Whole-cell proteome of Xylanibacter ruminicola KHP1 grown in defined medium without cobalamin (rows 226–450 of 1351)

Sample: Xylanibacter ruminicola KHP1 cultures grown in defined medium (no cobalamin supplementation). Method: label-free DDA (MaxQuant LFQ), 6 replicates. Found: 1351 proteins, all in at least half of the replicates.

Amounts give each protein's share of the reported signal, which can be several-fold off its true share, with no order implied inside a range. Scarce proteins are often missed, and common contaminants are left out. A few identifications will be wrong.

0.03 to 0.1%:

| id | protein name |
| --- | --- |
| QVJ79584.1 | hypothetical protein J4031_07520 |
| QVJ79592.1 | DUF5115 domain-containing protein |
| QVJ79608.1 | phosphoribosylformylglycinamidine synthase |
| QVJ79616.1 | hypothetical protein J4031_07710 |
| QVJ79634.1 | AhpC/TSA family protein |
| QVJ79639.1 | type I DNA topoisomerase |
| QVJ79641.1 | biosynthetic arginine decarboxylase |
| QVJ79654.1 | DEAD/DEAH box helicase family protein |
| QVJ79669.1 | TonB-dependent receptor |
| QVJ79672.1 | alpha-N-arabinofuranosidase |
| QVJ79687.1 | glycoside hydrolase family 3 C-terminal domain-containing protein |
| QVJ79721.1 | uroporphyrinogen decarboxylase |
| QVJ79722.1 | YicC family protein |
| QVJ79735.1 | methionine--tRNA ligase |
| QVJ79743.1 | leucine--tRNA ligase |
| QVJ79777.1 | long-chain fatty acid--CoA ligase |
| QVJ79779.1 | TonB-dependent receptor |
| QVJ79783.1 | deoxyribose-phosphate aldolase |
| QVJ79814.1 | 4-hydroxy-tetrahydrodipicolinate reductase |
| QVJ79815.1 | signal peptidase I |
| QVJ79858.1 | orotate phosphoribosyltransferase |
| QVJ79901.1 | DNA topoisomerase (ATP-hydrolyzing) subunit B |
| QVJ79904.1 | cell division protein FtsZ |
| QVJ79905.1 | cell division protein FtsA |
| QVJ79908.1 | undecaprenyldiphospho-muramoylpentapeptide beta-N-acetylglucosaminyltransferase |
| QVJ79910.1 | UDP-N-acetylmuramoyl-L-alanine--D-glutamate ligase |
| QVJ79912.1 | UDP-N-acetylmuramoyl-L-alanyl-D-glutamate--2,6-diaminopimelate ligase |
| QVJ79938.1 | tyrosine--tRNA ligase |
| QVJ79941.1 | uroporphyrinogen-III synthase |
| QVJ79976.1 | UDP-N-acetylmuramoyl-tripeptide--D-alanyl-D-alanine ligase |
| QVJ79979.1 | phosphate acetyltransferase |
| QVJ79998.1 | elongation factor P |
| QVJ80002.1 | D-alanine--D-alanine ligase |
| QVJ80024.1 | AMP-binding protein |
| QVJ80025.1 | cupin domain-containing protein |
| QVJ80030.1 | argininosuccinate synthase |
| QVJ80055.1 | TonB-dependent receptor |
| QVJ80057.1 | glutamate--tRNA ligase |
| QVJ80125.1 | NADP-specific glutamate dehydrogenase |
| QVJ80146.1 | response regulator transcription factor |
| QVJ80150.1 | efflux RND transporter periplasmic adaptor subunit |
| QVJ80216.1 | glutamine synthetase III |
| QVJ80243.1 | efflux RND transporter periplasmic adaptor subunit |
| QVJ80257.1 | biopolymer transporter ExbD |
| QVJ80259.1 | pyridoxal phosphate-dependent aminotransferase |
| QVJ80260.1 | bifunctional 3,4-dihydroxy-2-butanone-4-phosphate synthase/GTP cyclohydrolase II |
| QVJ80273.1 | thioredoxin |
| QVJ80278.1 | UMP kinase |
| QVJ80294.1 | DUF5012 domain-containing protein |
| QVJ80313.1 | outer membrane beta-barrel protein |
| QVJ80316.1 | acyl-ACP--UDP-N-acetylglucosamine O-acyltransferase |
| QVJ80322.1 | tRNA preQ1(34) S-adenosylmethionine ribosyltransferase-isomerase QueA |
| QVJ80340.1 | DUF2723 domain-containing protein |
| QVJ80343.1 | phosphoribosylamine--glycine ligase |
| QVJ80344.1 | methyltransferase |
| QVJ80347.1 | NTP transferase domain-containing protein |
| QVJ80354.1 | DUF5110 domain-containing protein |
| QVJ80375.1 | polysaccharide biosynthesis tyrosine autokinase |
| QVJ80377.1 | polysaccharide biosynthesis/export family protein |
| QVJ80429.1 | NADH-quinone oxidoreductase subunit B |
| QVJ80430.1 | NADH-quinone oxidoreductase subunit D |
| QVJ80435.1 | NADH-quinone oxidoreductase subunit L |
| QVJ80440.1 | IMP cyclohydrolase |
| QVJ80468.1 | outer membrane beta-barrel protein |
| QVJ80470.1 | glutamine-hydrolyzing GMP synthase |
| QVJ80475.1 | porin family protein |
| QVJ80497.1 | tagaturonate reductase |
| QVJ80502.1 | putative transporter |
| QVJ80503.1 | methylmalonyl-CoA mutase small subunit |
| QVJ80511.1 | ABC transporter substrate-binding protein |
| QVJ80528.1 | DUF4369 domain-containing protein |
| QVJ80533.1 | polyprenol monophosphomannose synthase |
| QVJ80564.1 | serine acetyltransferase |
| QVJ80575.1 | magnesium transporter CorA family protein |
| QVJ80576.1 | aminoacyl-histidine dipeptidase |
| QVJ80603.1 | DUF4981 domain-containing protein |
| QVJ80644.1 | TonB-dependent receptor |
| QVJ80658.1 | tryptophan synthase subunit alpha |
| QVJ80663.1 | tryptophan synthase subunit beta |
| QVJ80672.1 | DUF1846 domain-containing protein |
| QVJ80674.1 | S9 family peptidase |
| QVJ80736.1 | response regulator transcription factor |
| QVJ80740.1 | mannose-1-phosphate guanylyltransferase |
| QVJ80749.1 | anaerobic ribonucleoside-triphosphate reductase |
| QVJ80758.1 | DUF4468 domain-containing protein |
| QVJ80806.1 | AMP-binding protein |
| QVJ80807.1 | AMP-binding protein |
| QVJ80844.1 | HlyD family efflux transporter periplasmic adaptor subunit |
| QVJ80852.1 | NADH:ubiquinone reductase (Na(+)-transporting) subunit B |
| QVJ80878.1 | biotin/lipoyl-binding protein |
| QVJ80885.1 | NfeD family protein |
| QVJ80887.1 | 4-hydroxy-tetrahydrodipicolinate synthase |
| QVJ80893.1 | molecular chaperone HtpG |
| QVJ80913.1 | DUF4301 family protein |
| QVJ80923.1 | 6-phosphofructokinase |
| QVJ80929.1 | F0F1 ATP synthase subunit B |
| QVJ80978.1 | prephenate dehydratase |
| QVJ80982.1 | transglutaminase domain-containing protein |
| QVJ80993.1 | family 20 glycosylhydrolase |
| QVJ80994.1 | glucosamine-6-phosphate deaminase |
| QVJ80996.1 | signal recognition particle protein |
| QVJ80997.1 | bifunctional methylenetetrahydrofolate dehydrogenase/methenyltetrahydrofolate cyclohydrolase FolD |
| QVJ81001.1 | 2-oxoglutarate oxidoreductase |
| QVJ81053.1 | TonB-dependent receptor |
| QVJ81060.1 | dihydroxy-acid dehydratase |
| QVJ81061.1 | acetolactate synthase small subunit |
| QVJ81075.1 | 16S rRNA (uracil(1498)-N(3))-methyltransferase |
| QVJ81077.1 | proline--tRNA ligase |
| QVJ81107.1 | bifunctional aspartate kinase/homoserine dehydrogenase I |
| QVJ81121.1 | phenylalanine--tRNA ligase subunit beta |
| QVJ81125.1 | Crp/Fnr family transcriptional regulator |
| QVJ81130.1 | hypothetical protein J4031_01650 |
| QVJ81139.1 | DUF3127 domain-containing protein |
| QVJ81160.1 | hypothetical protein J4031_01805 |
| QVJ81163.1 | ATP-binding cassette domain-containing protein |
| QVJ81169.1 | bifunctional 4-hydroxy-2-oxoglutarate aldolase/2-dehydro-3-deoxy-phosphogluconate aldolase |
| QVJ81178.1 | hypothetical protein J4031_01905 |
| QVJ81180.1 | hybrid sensor histidine kinase/response regulator |
| QVJ81181.1 | carbamoyl-phosphate synthase (glutamine-hydrolyzing) large subunit |
| QVJ81190.1 | transcription termination factor Rho |
| QVJ81196.1 | cell envelope biogenesis protein LolA |
| QVJ81214.1 | NADH peroxidase |
| QVJ81215.1 | histidine--tRNA ligase |
| QVJ81220.1 | AraC family transcriptional regulator |
| QVJ81222.1 | DUF4270 domain-containing protein |
| QVJ81249.1 | DNA gyrase subunit A |
| QVJ81271.1 | hypothetical protein J4031_02450 |
| QVJ81306.1 | MoxR family ATPase |
| QVJ81311.1 | DUF4295 domain-containing protein |
| QVJ81312.1 | 50S ribosomal protein L33 |
| QVJ81314.1 | CinA family protein |
| QVJ81320.1 | C69 family dipeptidase |
| QVJ81322.1 | outer membrane beta-barrel protein |
| QVJ81338.1 | phosphoribosylaminoimidazolesuccinocarboxamide synthase |
| QVJ81341.1 | phosphoribosylformylglycinamidine cyclo-ligase |
| QVJ81356.1 | orotidine-5-phosphate decarboxylase |
| QVJ81358.1 | UDP-3-O-(3-hydroxymyristoyl)glucosamine N-acyltransferase |
| QVJ81365.1 | bifunctional dihydroorotate dehydrogenase B NAD binding subunit/NADPH-dependent glutamate synthase |
| QVJ81376.1 | M3 family metallopeptidase |
| QVJ81377.1 | pyruvate kinase |
| QVJ81378.1 | integration host factor subunit beta |
| QVJ81381.1 | response regulator |
| QVJ81382.1 | endonuclease/exonuclease/phosphatase family protein |
| QVJ81391.1 | glycogen/starch synthase |
| QVJ81399.1 | AIPR family protein |
| QVJ81423.1 | aspartate carbamoyltransferase |
| QVJ81426.1 | S9 family peptidase |
| QVJ81444.1 | elongation factor G |
| QVJ81468.1 | YtxH domain-containing protein |
| QVJ81504.1 | FKBP-type peptidyl-prolyl cis-trans isomerase |
| QVJ81592.1 | ATP-binding cassette domain-containing protein |
| QVJ81632.1 | histidinol dehydrogenase |
| QVJ81687.1 | purine-nucleoside phosphorylase |
| QVJ81689.1 | signal peptide peptidase SppA |
| QVJ81691.1 | co-chaperone GroES |
| QVJ81693.1 | phosphoglucosamine mutase |
| QVJ81696.1 | nucleotidyltransferase |
| QVJ81706.1 | M18 family aminopeptidase |
| QVJ81740.1 | NADPH-dependent 7-cyano-7-deazaguanine reductase QueF |
| QVJ81741.1 | queuosine precursor transporter |
| QVJ81749.1 | DUF5606 domain-containing protein |
| QVJ81751.1 | ROK family protein |
| QVJ81762.1 | glucose-1-phosphate thymidylyltransferase RfbA |
| QVJ81763.1 | hypothetical protein J4031_05150 |
| QVJ81778.1 | sensor histidine kinase |
| QVJ81779.1 | 6,7-dimethyl-8-ribityllumazine synthase |
| QVJ81801.1 | dTDP-glucose 4,6-dehydratase |
| QVJ81811.1 | methylmalonyl Co-A mutase-associated GTPase MeaB |
| QVJ81816.1 | RagB/SusD family nutrient uptake outer membrane protein |
| QVJ81817.1 | TonB-dependent receptor |
| QVJ81850.1 | YfhO family protein |
| QVJ81859.1 | insulinase family protein |
| QVJ81876.1 | hypothetical protein J4031_05780 |
| QVJ81892.1 | SLBB domain-containing protein |
| QVJ81897.1 | tRNA 2-thiouridine(34) synthase MnmA |
| QVJ81907.1 | saccharopine dehydrogenase family protein |
| QVJ81908.1 | recombinase RecA |
| QVJ81916.1 | amino acid-binding protein |
| QVJ81917.1 | adenylosuccinate lyase |
| QVJ81919.1 | asparagine--tRNA ligase |
| QVJ81922.1 | aspartate-semialdehyde dehydrogenase |
| QVJ81928.1 | ATP-dependent zinc metalloprotease FtsH |
| QVJ81932.1 | Fic family protein |
| QVJ81958.1 | peptidylprolyl isomerase |
| QVJ81960.1 | DNA helicase RecQ |
| QVJ81961.1 | ATP-dependent Clp protease ATP-binding subunit ClpX |
| QVJ81962.1 | ATP-dependent Clp endopeptidase proteolytic subunit ClpP |
| QVJ81967.1 | ATP-binding protein |
| QVJ81969.1 | hypothetical protein J4031_06320 |
| QVJ81971.1 | DUF5020 family protein |
| QVJ81974.1 | ParA family protein |
| QVJ81979.1 | PD40 domain-containing protein |
| QVJ81990.1 | ribosome biogenesis GTPase Der |
| QVJ81992.1 | ketoacyl-ACP synthase III |
| QVJ82000.1 | 1-deoxy-D-xylulose-5-phosphate reductoisomerase |
| QVJ82001.1 | RIP metalloprotease RseP |
| QVJ82030.1 | ATP-binding protein |
| QVJ82037.1 | adenylate kinase |
| QVJ82043.1 | Lrp/AsnC ligand binding domain-containing protein |
| QVJ82044.1 | FKBP-type peptidyl-prolyl cis-trans isomerase |
| QVJ82046.1 | FKBP-type peptidyl-prolyl cis-trans isomerase |
| QVJ82049.1 | 5-(carboxyamino)imidazole ribonucleotide mutase |
| QVJ82054.1 | anaerobic ribonucleoside triphosphate reductase |
| QVJ82068.1 | cysteine--tRNA ligase |
| QVJ82095.1 | cysteine synthase A |
| QVJ82100.1 | nitroreductase family protein |
| QVJ82103.1 | oxygen-independent coproporphyrinogen III oxidase |
| QVJ82119.1 | pyridoxal 5-phosphate synthase lyase subunit PdxS |
| QVJ82123.1 | PP2C family protein-serine/threonine phosphatase |
| QVJ82124.1 | succinate CoA transferase |
| QVJ82161.1 | FMN-binding protein |
| QVJ82166.1 | beta-N-acetylhexosaminidase |
| QVJ82168.1 | biosynthetic-type acetolactate synthase large subunit |
| QVJ82173.1 | endopeptidase La |
| QVJ82182.1 | bifunctional UDP-3-O-[3-hydroxymyristoyl] N-acetylglucosamine deacetylase/3-hydroxyacyl-ACP dehydratase |
| QVJ82183.1 | penicillin-binding protein |
| QVJ82209.1 | transcription antitermination factor NusB |
| QVJ82248.1 | TonB-dependent receptor |
| QVJ82266.1 | polyprenyl synthetase family protein |
| QVJ82279.1 | 2-oxoacid:ferredoxin oxidoreductase subunit beta |
| QVJ82288.1 | glutamine synthetase |
| QVJ82298.1 | efflux transporter outer membrane subunit |
| QVJ82300.1 | glycoside hydrolase family 3 C-terminal domain-containing protein |
| QVJ82314.1 | porin |
| QVJ82328.1 | serine/threonine-protein phosphatase |